Title: DNA-directed RNA polymerases I and III subunit RPAC1 (POLR1C), Gallus gallus [A0A1L1RS34]

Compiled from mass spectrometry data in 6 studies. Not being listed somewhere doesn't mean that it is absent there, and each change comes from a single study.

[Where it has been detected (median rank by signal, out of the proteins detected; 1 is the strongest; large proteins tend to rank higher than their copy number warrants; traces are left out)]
* DT40 cells [#940 of 5100 (2 studies, 930 to 960)]
* chondrogenic micromass culture [#2000 of 5900 (1 study)]
* midbrain [#2100 of 5800 (1 study)]
* liver [#3100 of 5300 (1 study)]

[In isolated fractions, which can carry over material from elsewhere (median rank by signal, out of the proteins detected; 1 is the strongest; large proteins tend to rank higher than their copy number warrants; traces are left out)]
* DT40 cells, chromatin [#810 of 4200 (1 study)]

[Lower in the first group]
* day 15 vs day 1 of chondrogenic culture, in chondrogenic micromass cultures from chicken embryonic limb bud chondroprogenitor cells: 1.8x (n=3)
* day 6 vs day 1 of chondrogenic culture, in chondrogenic micromass cultures from chicken embryonic limb bud chondroprogenitor cells: 1.6x (n=3)

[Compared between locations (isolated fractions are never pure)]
* migrasomes (trypsin) vs cell body, in Gallus gallus embryo cells: 1.4x lower (n=2)